## FCF1 (rRNA-processing protein FCF1 homolog), Homo sapiens

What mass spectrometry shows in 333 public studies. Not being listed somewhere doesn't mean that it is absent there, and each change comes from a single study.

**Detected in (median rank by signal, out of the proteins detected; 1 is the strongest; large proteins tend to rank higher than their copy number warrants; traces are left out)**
* LPS141 cells [no. 560 of 6600 (1 study)]
* Flp-In T-REx 293 cells [no. 1100 of 8300 (1 study)]
* IMR-90 cells [no. 1800 of 7500 (1 study)]
* VL-17A cells [no. 1700 of 6100 (1 study)]
* RCC4 cells [no. 1700 of 6300 (1 study)]
* LS174T cells [no. 1800 of 6000 (1 study)]
* CHME3 cells [no. 1400 of 3800 (1 study)]
* SUM159PT cells [no. 1900 of 6400 (3 studies, 1800 to 4700)]
* trophectoderm-like cells [no. 2300 of 8600 (1 study)]
* BLM cells [no. 2200 of 7700 (1 study)]
* cancer cell lines [no. 2100 of 7300 (1 study)]
* iPSC-derived cardiomyocytes [no. 2400 of 8600 (2 studies, 2000 to 2800)]
* SK-N-BE(2)-C cells [no. 1800 of 4700 (1 study)]
* PSN1 cells [no. 2500 of 8900 (1 study)]
* MCF10A cells [no. 2400 of 7200 (3 studies, 1800 to 4600)]
* T-REx-293 cells [no. 2700 of 8900 (1 study)]
* pluripotent stem cells [no. 2200 of 5600 (1 study)]
* H460 cells [no. 2300 of 6500 (1 study)]
* pancreatic cancer cells [no. 2300 of 5900 (2 studies, 2200 to 2400)]
* BE(2)-C cells [no. 2600 of 7400 (1 study)]
* MIA PaCa-2 cells [no. 2200 of 5200 (5 studies, 1500 to 3600)]
* SK-MEL-147 cells [no. 2700 of 8000 (1 study)]
* neural progenitor cells [no. 2600 of 7300 (3 studies, 2000 to 3900)]
* LUHMES cells [no. 2200 of 4700 (2 studies, 1800 to 2500)]
* A431 cells [no. 2800 of 8000 (2 studies, 1900 to 3700)]
* NCI-H1975 cells [no. 2800 of 7900 (1 study)]
* induced pluripotent stem cells [no. 2800 of 7800 (12 studies, middle half 2100 to 3600)]
* HMy2.C1R cells [no. 2900 of 7700 (1 study)]
* T cells [no. 2300 of 4700 (2 studies, 1700 to 2800)]
* HMC3 cells [no. 3000 of 8100 (2 studies, 2700 to 3200)]
* embryoid bodies [no. 2900 of 7200 (1 study)]
* HT-29 cells [no. 2900 of 7500 (5 studies, 2100 to 4000)]
* SK-MEL-2 cells [no. 2800 of 6600 (1 study)]
* N/TERT-1 keratinocytes [no. 2900 of 6900 (1 study)]
* fibroblasts [no. 3100 of 7600 (1 study)]
* DLD-1 cells [no. 3300 of 8900 (3 studies, 2800 to 4100)]
* OCI-AML3 cells [no. 2300 of 4300 (1 study)]
* Merkel cell carcinoma xenograft tumor (Homo sapiens with Mus musculus) [no. 3700 of 11000 (1 study)]
* dermal fibroblasts [no. 2800 of 6200 (2 studies, 2800 to 2900)]
* RD cells [no. 3200 of 7700 (2 studies, 3100 to 3200)]
* NCI-H2030 cells [no. 2700 of 5600 (2 studies, 2300 to 3100)]
* HepG2 cells [no. 3200 of 7900 (10 studies, middle half 2500 to 4200)]
* OCI-AML2 cells [no. 2500 of 4400 (1 study)]
* SH-SY5Y cells [no. 3200 of 7500 (9 studies, middle half 2700 to 4500)]
* KM12 cells [no. 3100 of 6700 (1 study)]
* NLF cells [no. 2200 of 3600 (1 study)]
* CD4+ T cells [no. 3300 of 7700 (2 studies, 1200 to 5400)]
* MEG-01 cells [no. 3200 of 7300 (2 studies, 2600 to 3800)]
* cultured cancer cells [no. 3500 of 8300 (1 study)]
* K562 cells [no. 3200 of 7000 (9 studies, middle half 3000 to 3800)]
* RKO cells [no. 3200 of 7000 (3 studies, 2900 to 3500)]
* SW620 cells [no. 3300 of 7200 (2 studies, 3000 to 3500)]
* mobilized peripheral blood CD34+ cells [no. 3500 of 8300 (1 study)]
* A375R cells [no. 2900 of 5600 (1 study)]
* leukemic stem/progenitor cells [no. 3400 of 7800 (1 study)]
* DAOY cells [no. 3200 of 7000 (1 study)]
* LS180 cells [no. 4000 of 11000 (1 study)]
* CD4+ CAR-T cells [no. 2800 of 5100 (1 study)]
* imBMEP-A cells [no. 2300 of 3500 (1 study)]
* proximal tubular epithelial cells [no. 3100 of 6400 (1 study)]
* THP-1 macrophages [no. 2900 of 5500 (1 study)]
* foreskin fibroblasts [no. 3300 of 7200 (1 study)]
* A549 cells (Homo sapiens with Influenza A virus) [no. 3600 of 8600 (3 studies, 3400 to 4200)]
* MV4-11 cells [no. 3400 of 7400 (3 studies, 2900 to 3900)]
* AML cells [no. 3100 of 6300 (2 studies, 2400 to 3800)]
* HEK293T cells [no. 3400 of 7200 (16 studies, middle half 2500 to 4100)]
* MD55A3 cells [no. 3500 of 7700 (1 study)]
* QBI-293 cells [no. 3400 of 7000 (1 study)]
* HEK293 cells [no. 3400 of 7200 (21 studies, middle half 2700 to 4400)]
* AC16 cells (Homo sapiens with Severe acute respiratory syndrome coronavirus 2) [no. 2700 of 4400 (1 study)]
* iPSC-derived neurons [no. 3700 of 8200 (2 studies, 2200 to 5200)]
* HEK293 Flp-In cells [no. 3700 of 8400 (1 study)]
* SW480 cells [no. 3700 of 7900 (5 studies, 3100 to 4900)]
* A2780 cells [no. 3600 of 7600 (2 studies, 3600 to 3700)]
* double-positive cells [no. 3200 of 5800 (1 study)]
* LNCaP cells [no. 3700 of 7800 (2 studies, 3300 to 4000)]
* MDA-MB-231 cells [no. 3500 of 7000 (8 studies, middle half 2700 to 4500)]
* prostate cancer cells [no. 3900 of 8400 (2 studies, 3300 to 4500)]
* neurons [no. 3200 of 5800 (1 study)]
* PC-3 cells [no. 3800 of 8300 (2 studies, 2900 to 4700)]
* SEM cells [no. 3800 of 8100 (1 study)]
* iPSC-derived endothelial cells [no. 3500 of 6700 (1 study)]
* HEL cells [no. 3100 of 5500 (1 study)]
* naive T cells [no. 3100 of 5400 (1 study)]
* U2OS cells [no. 2900 of 4600 (6 studies, 2100 to 5300)]
* KYSE-270 cells [no. 3900 of 8300 (1 study)]
* HFFF-TERT fibroblasts (Homo sapiens with human cytomegalovirus) [no. 3300 of 5800 (1 study)]
* skin tumor [no. 3400 of 6500 (1 study)]
* 293T cells [no. 3700 of 7600 (1 study)]
* A549 cells (Homo sapiens with Human adenovirus C serotype 5) [no. 3200 of 5600 (1 study)]
* umbilical vein endothelial cells [no. 3500 of 6500 (1 study)]
* A549 cells [no. 3700 of 7500 (13 studies, middle half 3400 to 4500)]
* 293T cells (Homo sapiens with Severe acute respiratory syndrome coronavirus 2) [no. 3800 of 7600 (1 study)]
* LP-1 cells [no. 4000 of 8100 (1 study)]
* OV231 cells [no. 3700 of 7200 (1 study)]
* HCT116 cells [no. 3700 of 7000 (14 studies, middle half 3200 to 4400)]
* fibroblasts (Homo sapiens with human cytomegalovirus) [no. 3600 of 6600 (1 study)]
* cervical squamous cell carcinoma cells [no. 3500 of 6300 (1 study)]
* SK-N-SH cells (Homo sapiens with Severe acute respiratory syndrome coronavirus 2) [no. 3000 of 4600 (1 study)]
* THP-1 cells [no. 3500 of 6200 (4 studies, 2600 to 4200)]
* SK-N-BE(2) cells [no. 3300 of 5600 (1 study)]
* OVCAR-3 cells [no. 4200 of 8700 (2 studies, 3400 to 4900)]
* A375 cells [no. 3700 of 6800 (7 studies, 2500 to 5100)]
* PANC-1 cells [no. 4000 of 7800 (3 studies, 4000 to 4100)]
* endothelial colony forming cells [no. 4100 of 8300 (1 study)]
* HAP1 cells [no. 3800 of 7100 (10 studies, middle half 3000 to 4500)]
* MCF-7 cells [no. 4000 of 7800 (7 studies, 880 to 5500)]
* Huh7 cells [no. 3900 of 7400 (7 studies, 2100 to 4900)]
* Huh7 cells (Homo sapiens with Severe acute respiratory syndrome coronavirus 2) [no. 4000 of 7600 (1 study)]
* Kasumi-1 cells [no. 3300 of 5200 (2 studies, 2500 to 4100)]
* U937 cells [no. 3800 of 6800 (2 studies, 3400 to 4200)]
* MDA-MB-468 cells [no. 4300 of 8800 (2 studies, 4300 to 4400)]
* brain endothelial cells [no. 4300 of 8500 (1 study)]
* HT-1080 cells [no. 4200 of 8200 (3 studies, 1900 to 4600)]
* OPM-2 cells [no. 4200 of 8100 (1 study)]
* colon cancer cells [no. 3700 of 6100 (1 study)]
* Hs 578T cells [no. 3600 of 5800 (1 study)]
* embryonic stem cells [no. 4000 of 6900 (5 studies, 1800 to 4800)]
* Calu-3 cells [no. 4100 of 7400 (2 studies, 3700 to 4600)]
* SK-N-BE(2) cells (Homo sapiens with Human alphaherpesvirus 3) [no. 3600 of 5600 (1 study)]
* JeKo-1 cells [no. 3600 of 5500 (1 study)]
* CD8+ CAR-T cells [no. 3900 of 6400 (1 study)]
* Ewing sarcoma xenograft tumors (Homo sapiens with Mus musculus) [no. 3600 of 5600 (1 study)]
* memory T cells [no. 3600 of 5500 (1 study)]
* H441 cells [no. 4300 of 7700 (2 studies, 4200 to 4400)]
* A549 cells (Homo sapiens with Severe acute respiratory syndrome coronavirus 2) [no. 3800 of 6000 (2 studies, 3000 to 4500)]
* low-grade serous ovarian carcinoma cell lines [no. 3600 of 5500 (1 study)]
* T-ALL cells [no. 4200 of 7500 (1 study)]
* colorectal cancer organoids [no. 3900 of 6400 (1 study)]
* OE33 cells [no. 3600 of 5500 (1 study)]
* neural stem cells [no. 4500 of 8400 (2 studies, 4400 to 4700)]
* SU.86.86 cells [no. 4400 of 7900 (1 study)]
* kidney endothelial cells [no. 4600 of 8500 (1 study)]
* MM.1S cells [no. 3900 of 6200 (4 studies, 2900 to 5500)]
* Flp-In 293 cells [no. 4400 of 7700 (1 study)]
* Jurkat cells [no. 4300 of 7500 (7 studies, 2400 to 5400)]
* iPSC-derived midbrain progenitor cells [no. 4100 of 6700 (1 study)]
* pancreatic neuroendocrine neoplasm [no. 4200 of 7000 (1 study)]
* aortic endothelial cells [no. 4700 of 8600 (1 study)]
* Calu-3 cells (Homo sapiens with Severe acute respiratory syndrome coronavirus 2) [no. 4400 of 7500 (2 studies, 3700 to 5100)]
* U1 cells (Homo sapiens with Human immunodeficiency virus 1) [no. 4100 of 6400 (1 study)]
* 1BR3-hTERT cells [no. 4400 of 7400 (1 study)]
* HFFF-TERT fibroblasts [no. 4100 of 6400 (2 studies, 4000 to 4300)]
* K029A cells [no. 4200 of 6600 (1 study)]
* lung endothelial cells [no. 4800 of 8500 (1 study)]
* NCI-H660 cells [no. 5100 of 9500 (1 study)]
* HEL92.1.7 cells [no. 4000 of 5800 (1 study)]
* iPSC-derived astrocytes [no. 4300 of 6800 (2 studies, 4200 to 4400)]
* Ramos cells [no. 4200 of 6600 (1 study)]
* EBC-1 cells [no. 4400 of 7100 (1 study)]
* GP2d cells [no. 4100 of 6200 (1 study)]
* HaCaT cells [no. 5000 of 9000 (2 studies, 4200 to 5800)]
* EGI-1 cells [no. 4000 of 5800 (1 study)]
* microglia [no. 4500 of 7200 (1 study)]
* organotypic epidermis [no. 4300 of 6700 (1 study)]
* ovarian clear cell carcinoma cells [no. 4100 of 6100 (1 study)]
* HUVEC [no. 4900 of 8500 (3 studies, 2900 to 5400)]
* PEO1 cells [no. 4200 of 6300 (1 study)]
* NALM-6 cells [no. 4800 of 8100 (1 study)]
* NCI-H292 cells [no. 4200 of 6000 (1 study)]
* liver sinusoidal endothelial cells [no. 4500 of 6800 (1 study)]
* MEL202 R625G-DEG cells [no. 4900 of 7900 (1 study)]
* HFFF-TERT fibroblasts (Homo sapiens with Vaccinia virus) [no. 4700 of 7200 (1 study)]
* WM239A cells [no. 4700 of 7200 (1 study)]
* iPSC-derived dopaminergic neurons [no. 5200 of 8800 (1 study)]
* mesenchymal stem cells [no. 4600 of 6800 (1 study)]
* blood outgrowth endothelial cells [no. 5100 of 8300 (1 study)]
* valve interstitial cells [no. 4900 of 7600 (1 study)]
* skin organoid epidermis [no. 4700 of 7100 (1 study)]
* gastric cancer cell lines [no. 4900 of 7500 (1 study)]
* A-498 cells [no. 4900 of 7400 (1 study)]
* lymphoma cell lines [no. 5400 of 9100 (1 study)]
* liver endothelial cells [no. 5200 of 8400 (1 study)]
* ARPE-19 cells [no. 5200 of 8300 (1 study)]
* cardiac endothelial cells [no. 5300 of 8400 (1 study)]
* SK-MEL-28 cells [no. 6100 of 11000 (1 study)]
* Caco-2 cells [no. 5100 of 7400 (1 study)]
* RC-K8 cells [no. 5300 of 7800 (1 study)]
* Caco-2 cells (Homo sapiens with Severe acute respiratory syndrome coronavirus 2) [no. 5200 of 7400 (1 study)]
* SNU-C5 cells [no. 5500 of 8000 (1 study)]
* NCI-H929 cells [no. 5700 of 8500 (1 study)]
* kidney tubular epithelial cells [no. 6000 of 9200 (1 study)]
* ovarian tumor [no. 5900 of 8900 (1 study)]
* induced neurons [no. 5800 of 8700 (2 studies, 5200 to 6500)]
* SNU-C5 cells (Homo sapiens with Escherichia coli) [no. 6200 of 9100 (1 study)]
* 1321N1 cells [no. 7200 of 11000 (1 study)]

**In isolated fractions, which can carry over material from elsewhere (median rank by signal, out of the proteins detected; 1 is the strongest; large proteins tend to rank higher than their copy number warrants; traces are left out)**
* naive pluripotent stem cells, chromatin [no. 1000 of 5600 (1 study)]
* HCT116 cells, nucleus [no. 760 of 2700 (1 study)]
* U2OS cells, chromatin [no. 1000 of 4400 (2 studies, 540 to 1500)]
* foreskin fibroblasts, nucleus [no. 1300 of 4500 (1 study)]
* IMR-90 cells, insoluble fraction [no. 2100 of 7300 (1 study)]

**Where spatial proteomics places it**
* nucleus [U2OS cells, NCI-H1568 cells, NCI-H1975 cells, NCI-H2009 cells, NCI-H727 cells, Flp-In 293 cells, HEK293 cells, iNeurons]
* nucleus, including nucleolus [HCC827 cells, MCF7 cells, U251 cells]

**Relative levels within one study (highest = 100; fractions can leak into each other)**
* A375 cells 100, G-361 cells 98, RPMI-7951 cells 77, SH-4 cells 74, down to SK-MEL-3 cells 46
* KYSE-270 cells 100, SU.86.86 cells 67, COR-L24 cells 7, TT cells 3
* induced pluripotent stem cells 100, HUVEC 24, iPSC-derived endothelial cells 15
* HepG2 cells 100, HLE cells 85, HLF cells 83, PLC/PRF/5 cells 72, down to SNU-387 cells 45
* A431 cells 100, BLM cells 78, K562 cells 75, NCI-H2030 cells 71, down to MCF7 cells 36
* HepG2 cells 100, PH5CM-LTb1 cells 92, HLE cells 85, HLF cells 83, down to SNU-387 cells 44
* fractions of neural stem cells: nucleus 100, cytosol 41, whole 36

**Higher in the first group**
* human A549 cells | NS1 G184R vs NS1 G184 virus (dsRNA-binding mutant, F103/M106 background) | 1.5-fold (n=6)
* human A673 Ewing sarcoma cells | 3D culture vs 2D adherent culture, control shGFP cells | 1.4-fold (n=3)
* primary B cells isolated from human peripheral blood and cultured | EBV infection (4 days) vs uninfected | 1.4-fold (n=3)
* human HFFF-TERT fibroblasts | MG132 (from 2 h after infection) vs no MG132, in vaccinia virus infection at 12 h | 1.4-fold (n=3)
* human induced pluripotent stem cells 201B7 vs human dermal fibroblasts HDF1388 in culture | iPSC 201B7 vs parental dermal fibroblasts | 5-fold (n=3)
* human MIA PaCa-2 pancreatic cancer cells | JPH203 vs untreated | 1.3-fold (n=3)
* human PANC-1 pancreatic cancer cells | PRLX-93936 (500 nM, 10 h) vs DMSO | 1.6-fold (n=3)

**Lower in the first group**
* human 22Rv1 prostate cancer cells vs human RWPE-1 benign prostate epithelial cells | 22Rv1 prostate cancer cells vs benign RWPE-1 cells, both in MEM | 2.4-fold (n=3)
* chromatin fraction of human BLaER1 cells | 6 h after induction vs uninduced, both DMSO vehicle | quantified only in 0 h DMSO (n=3)
* human BT-549 breast cancer cells vs human MCF-10A breast epithelial cells | BT-549 triple-negative breast cancer cells vs non-tumorigenic MCF-10A cells | 2.5-fold (n=9)
* human Calu-3 cells | SARS-CoV-2 infection (24 h) vs mock | 1.4-fold (n=3)
* cultured human cells | Toxoplasma gondii infection vs uninfected | quantified only in uninfected (n=6)
* cultured human cancer cells carrying mutant p53 R273H | p53 and p62 double knockdown vs control shRNA | 1.5-fold (n=2)
* FACS-sorted erythroid cells from in vitro differentiation of human CD34+ hematopoietic stem and progenitor cells | polychromatophilic stage vs late basophilic stage | 1.5-fold (n=4)
* human NCI-H1299 lung adenocarcinoma cells | PFN1 overexpression vs empty vector | 2.7-fold (n=3)
* human HCC827 lung adenocarcinoma cells | gefitinib-resistant HCC827/GR vs parental HCC827 | 3.4-fold (n=3)
* human HCCLM3 hepatocellular carcinoma cells | TGFB1 (10 ng/mL, 48 h) vs untreated | quantified only in untreated (n=3)
* human HEK293 cells | AOX expression in COX6B1 knockout vs COX6B1 knockout | 1.6-fold (n=3)
* human HEK293T cells | chronic heat stress 39 °C for 4 days vs 37 °C, Hsp90α knockout | 2.2-fold (n=3)
* human HEK293T cells | chronic heat stress 39 °C for 4 days vs 37 °C, Hsp90β knockout | 1.7-fold (n=3)
* proliferative early-passage human IMR90 lung fibroblasts | DMAG-17 (3 days) vs untreated | 1.8-fold (n=3)
* induced hepatocytes differentiated from human iPSCs in culture vs human induced pluripotent stem cells | induced hepatocytes vs iPSCs, both control | 3.1-fold (n=5)
* human hiPSC-derived Ngn2-induced neurons vs human hiPSCs | Ngn2-induced neurons (18 days) vs hiPSCs | 5-fold (n=2)
* human iPSC-derived NGN2-induced glutamatergic neurons | differentiation time point 10 vs time point 1 | 6.9-fold (n=2)
* H9 human embryonic stem cells differentiating into induced neurons by NGN2 induction | day 6 vs day 0 of neuronal differentiation | 1.3-fold (n=2)
* H9 human embryonic stem cells differentiating into induced neurons by NGN2 induction | day 10 vs day 0 of neuronal differentiation | 1.6-fold (n=2)
* H9 human embryonic stem cells differentiating into induced neurons by NGN2 induction | day 12 vs day 0 of neuronal differentiation | 1.5-fold (n=2)
* human iPSC-derived cells carrying doxycycline-inducible NGN2, cultured feeder-free | day 7 of neuronal induction vs undifferentiated iPSCs | 2-fold (n=3)
* human iPSC-derived cells carrying doxycycline-inducible NGN2, cultured feeder-free | day 14 of neuronal induction vs undifferentiated iPSCs | 1.8-fold (n=3)
* human iPSC-derived endothelial cells vs human induced pluripotent stem cells | iPSC-derived endothelial cells (day 21) vs undifferentiated iPSCs | 5-fold (n=3)
* human induced pluripotent stem cells differentiated into keratinocytes in culture | day 17 of differentiation vs day 0 | 2.7-fold (n=5)
* human KOLF2.1J iPSCs differentiated into neurons in culture | day 10 of neuronal differentiation vs undifferentiated iPSCs | 1.6-fold (n=5)
* human KOLF2.1J iPSCs differentiated into neurons in culture | day 14 of neuronal differentiation vs undifferentiated iPSCs | 1.6-fold (n=5)
* human KOLF2.1J iPSCs differentiated into neurons in culture | day 21 of neuronal differentiation vs undifferentiated iPSCs | 1.7-fold (n=5)
* human KOLF2.1J iPSCs differentiated into neurons in culture | day 28 of neuronal differentiation vs undifferentiated iPSCs | 1.8-fold (n=5)
* human iPSC-derived (KOLF2.1J) neurons differentiated for 21 days | HSV-1 (MOI 0.1, 5 days) vs mock infection | 1.6-fold (n=3)
* human Ff-I01 iPSCs differentiated into hepatocyte-like cells in 2D culture | day 9 of differentiation vs day 0 iPSCs | 1.5-fold (n=3)
* human Ff-I01 iPSCs differentiated into hepatocyte-like cells in 2D culture | day 11 of differentiation vs day 0 iPSCs | 1.4-fold (n=3)
* human Ff-I01 iPSCs differentiated into hepatocyte-like cells in 2D culture | day 13 of differentiation vs day 0 iPSCs | 1.9-fold (n=3)
* human Ff-I01 iPSCs differentiated into hepatocyte-like cells in 2D culture | day 17 of differentiation vs day 0 iPSCs | 2.8-fold (n=2)
* human Ff-I01 iPSCs differentiated into hepatocyte-like cells in 2D culture | day 21 of differentiation vs day 0 iPSCs | 3.4-fold (n=3)
* human LNCaP cells grown in charcoal-stripped serum medium | 10 nM R1881 vs ethanol vehicle | 1.6-fold (n=3)
* human LUHMES cells differentiated towards neurons in culture | day 15 of differentiation vs day 0, wild type | 2.6-fold (n=3)
* human MDA-MB-231 breast cancer cells | palbociclib (7 days) vs DMSO, in serum-containing medium | 2.1-fold (n=2)
* human MDA-MB-231 breast cancer cells | palbociclib (7 days) vs DMSO, serum-free medium for the last 24 h | 1.6-fold (n=3)
* human MDA-MB-231 breast cancer cells vs human MCF-10A breast epithelial cells | MDA-MB-231 triple-negative breast cancer cells vs non-tumorigenic MCF-10A cells | 2.7-fold (n=9)
* human MO3.13 oligodendroglial cell line | PMA vs untreated | 1.6-fold (n=3)
* human OV231 ovarian cancer cells | wheldone (1 µM, 24 h) vs DMSO | 2-fold (n=3)
* human OVCAR3 ovarian cancer cells | wheldone (1 µM, 24 h) vs DMSO | 1.5-fold (n=3)
* human PANC-1 pancreatic cancer cells | RMC-7977 (168 h) vs DMSO | 1.6-fold (n=3)
* human PaTu-8902 pancreatic cancer cells | 500 nM brequinar (24 h) vs DMSO | 1.6-fold (n=3)
* human PaTu-8902 pancreatic cancer cells | 5 uM brequinar (24 h) vs DMSO | 4.9-fold (n=3)
* human PaTu-8988T pancreatic cancer cells | 5 uM brequinar (24 h) vs DMSO | 4.5-fold (n=3)
* human ReNcell neural stem cells differentiated into neurons | day 3 vs day 0 of neuronal induction, 2D culture | 2-fold (n=2)
* human ReNcell neural stem cells differentiated into neurons | day 8 vs day 0 of neuronal induction, 2D culture | 2.8-fold (n=2)
* human ReNcell neural stem cells differentiated into neurons | day 18 vs day 0 of neuronal induction, 2D culture | 2.5-fold (n=2)
* human ReNcell neural stem cells differentiated into neurons | day 3 vs day 0 of neuronal induction, 3D culture | 1.8-fold (n=2)
* human RPE1 cells arrested in G1 with palbociclib | palbociclib alone (enlarged) vs palbociclib plus Torin1 for 6 days | 1.3-fold (n=3)
* human SH-SY5Y neuroblastoma cells | retinoic acid then retinoic acid plus TPA in 10% FBS for 6 days vs undifferentiated | 2.4-fold (n=3)
* human SH-SY5Y neuroblastoma cells | retinoic acid in 3% FBS for 6 days vs undifferentiated | 1.8-fold (n=3)
* human SH-SY5Y neuroblastoma cells | retinoic acid then retinoic acid plus TPA in 3% FBS for 6 days vs undifferentiated | 2-fold (n=3)
* human SK-HEP-1 hepatocellular carcinoma cells | 3D culture vs 2D culture | 1.6-fold (n=4)
* human THP-1 cells | Semliki Forest virus infection vs mock | 1.6-fold (n=4)
* PMA-differentiated human THP-1 macrophages | MVA infection (12 h) vs mock-infected (12 h) | 1.3-fold (n=2)
* PMA-differentiated human THP-1 macrophages | MVA infection with cytosine arabinoside (12 h) vs mock-infected (12 h) | 1.4-fold (n=2)
* PMA-differentiated human THP-1 macrophages vs human THP-1 cells | PMA-differentiated M0 macrophages vs undifferentiated THP-1 monocytes | 2.2-fold (n=3)
* human U1 promonocytic cells latently infected with HIV-1 | DON vs untreated | 2-fold (n=3)
* human U1 promonocytic cells latently infected with HIV-1 | DON plus prostratin vs untreated | 1.6-fold (n=3)
* human U937 promonocytic cells | DON vs untreated | 1.7-fold (n=3)
* human U937 promonocytic cells | DON plus prostratin vs untreated | 2-fold (n=3)
* human WI-38 fibroblast cells | aging vs control | 1.9-fold

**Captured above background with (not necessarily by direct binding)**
* RNA pull-downs from nuclear extract of human cultured cells | modified AMANZI A RNA pull-down vs sense control RNA pull-down | quantified only in AMANZI A modified (n=3)
* RNA pull-downs from nuclear extract of human cultured cells | unmodified AMANZI A RNA pull-down vs sense control RNA pull-down | quantified only in AMANZI A unmodified (n=3)
* engineered vascular tissues (fibrin-based 3D hydrogels) from primary human aortic smooth muscle cells, deglycosylated | guanidine-extracted ECM-enriched fraction vs tissue lysis buffer soluble fraction | 6.9-fold (n=7)
* streptavidin pull-downs from human HCT116 cells | RPN11-biotin pull-down vs untagged wild-type control, not crosslinked | quantified only in RPN11 bait (n=2)
* human 293T cells | organic solvent extraction followed by Ti4+-IMAC capture vs total cell lysate | 14-fold (n=3)
* human 293T cells | organic solvent extraction of cross-linked nucleic acid-protein complexes vs total cell lysate | 3.4-fold (n=3)
* RNA-binding protein pull-downs from human Jurkat T cells co-incubated with EVs from RBE cells | EV RNA-tagged pull-down vs control, 1 h co-incubation | quantified only in EV RNA 1 h (n=3)

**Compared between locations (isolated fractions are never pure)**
* Homo sapiens CD4+ T cells | nucleus vs cytosol, resting cells | 2.5-fold higher (n=3)
* Homo sapiens | cultured fibroblasts vs cultured keratinocytes | 3.7-fold lower (n=5)
* Homo sapiens foreskin fibroblasts | nuclear vs cytoplasmic fraction, mock-infected | quantified only in Nucleus mock (n=3)
* Homo sapiens HEK293F cells | nuclear fraction vs cytoplasmic fraction | quantified only in nucleus input (n=4)
* Homo sapiens | HepG2 cells vs PH5CH hepatocytes | 1.9-fold higher (n=3)
* Homo sapiens | HUVECs vs iPSCs | 4-fold lower (n=3)
* human neural stem cells | nucleus vs whole cell input | 2.4-fold higher (n=4)
* human neural stem cells | nucleus vs cytosol | 2.4-fold higher (n=4)